Title: PE 40:6;O

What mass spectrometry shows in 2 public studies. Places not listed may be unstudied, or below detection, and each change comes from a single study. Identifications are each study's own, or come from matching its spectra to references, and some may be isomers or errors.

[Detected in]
- BT-549 cells (Homo sapiens); 1 study
- ileum (Mus musculus); 1 study

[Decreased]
- 9.25 Gy irradiation (day 3) vs not irradiated, control genotype — ileum of mice — 1.6-fold (n=5)